# NADPH-dependent diflavin oxidoreductase 1 (fre-1), Caenorhabditis elegans

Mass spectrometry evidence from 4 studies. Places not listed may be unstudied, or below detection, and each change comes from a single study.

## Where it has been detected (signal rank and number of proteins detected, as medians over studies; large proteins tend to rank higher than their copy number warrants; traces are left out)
embryo | #1200 of 1900 (1 study)
whole organism | #3000 of 5300 (1 study)
young adult | #3100 of 5400 (1 study)

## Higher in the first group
added Sip1 vs no added chaperone, in insoluble fraction of lysate from non-synchronized hsp-17 deletion Caenorhabditis elegans heated at 37 °C: 2.6-fold (n=4)